## Lipids and other hydrophobic metabolites in raw bell pepper (Capsicum annuum)

Bell peppers from grocery stores were prepared as usually eaten, chopped, freeze-dried and powdered. Hydrophobic compounds, mainly lipids, vitamins and pigments, were measured by reversed-phase liquid chromatography–mass spectrometry in positive ion mode. The fruit colour of the peppers is not specified.

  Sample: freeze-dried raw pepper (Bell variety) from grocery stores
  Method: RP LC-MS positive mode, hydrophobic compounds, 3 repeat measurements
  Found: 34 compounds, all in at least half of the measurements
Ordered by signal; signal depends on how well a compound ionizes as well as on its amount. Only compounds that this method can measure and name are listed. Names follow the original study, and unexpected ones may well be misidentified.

rank	molecule
1	alpha-Tocopherol
2	MGDG 18:3_18:3 (tentative)
3	DGDG 18:3_18:3
4	DGDG 16:0/18:3
5	PA 16:0_18:2 (tentative)
6	PA 18:2_18:2 (tentative)
7	Carotene diol
8	MGDG 16:0_18:3 (tentative)
9	MGDG 18:2_18:2 (tentative)
10	MGDG 18:2/18:3 (tentative)
11	gamma-Tocopherol or beta-Tocopherol
12	DGDG 16:0/18:2 (tentative)
13	MGDG 16:0_18:2 (tentative)
14	Phytosphingosine
15	Dehydrophytosphingosine (tentative)
16	PA 16:0_18:3 (tentative)
17	PA 18:2_18:3 (tentative)
18	beta-Cryptoxanthin
19	PG 16:0_18:2
20	DGDG 18:2_18:2 (tentative)
21	PA 18:1_18:2 (tentative)
22	beta-Sitosterol
23	DGDG 18:2/18:3 (tentative)
24	MGMG 18:3 (tentative)
25	Campesterol
26	PA 16:0_18:1
27	PA 18:3_18:3 (tentative)
28	PG 16:0_18:1
29	alpha-Tocotrienol
30	Cer 18:0;O3/16:0
31	DGMG 18:3 (tentative)
32	LPA 16:0
33	Sphinganine
34	LPA 18:3 (tentative)

Alpha-tocopherol (vitamin E) ranks first, followed by monogalactosyl- and digalactosyldiacylglycerols rich in linolenic acid (18:3), which are the main membrane lipids of plastids. Carotenoids include beta-cryptoxanthin and a carotene diol such as lutein or zeaxanthin. Many lipid identifications are tentative.